# Bacillus subtilis recQ, ATP-dependent DNA helicase RecQ [O34748]

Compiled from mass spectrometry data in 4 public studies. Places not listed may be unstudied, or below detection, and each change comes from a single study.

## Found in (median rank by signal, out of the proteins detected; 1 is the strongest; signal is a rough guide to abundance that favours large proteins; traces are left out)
cultured cells; rank 1200 of 1900 (2 studies, 830 to 1500)
pellicle biofilm; rank 1600 of 2500 (1 study)

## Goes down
3% ethanol (60 min) vs untreated, in rsbRA/rsbS stop-codon strain [Bacillus subtilis PY79 cells with stop codons in rsbRA and rsbS and deletion of other stressosome components]: quantified only in Stop untreated (n=3)
30 min at 54 °C vs before heat shock, wild type [Bacillus subtilis cultures grown in LB medium at 37 °C]: 3.2-fold (n=3)
60 min at 54 °C vs before heat shock, wild type [Bacillus subtilis cultures grown in LB medium at 37 °C]: 4.2-fold (n=3)
60 min at 54 °C vs before heat shock, ymcA deletion [Bacillus subtilis cultures grown in LB medium at 37 °C]: 5.6-fold (n=3)
20 h vs 8 h of biofilm growth [pellicle biofilm of Bacillus subtilis NCIB 3610]: 2-fold (n=3)
32 h vs 8 h of biofilm growth [pellicle biofilm of Bacillus subtilis NCIB 3610]: 1.7-fold (n=3)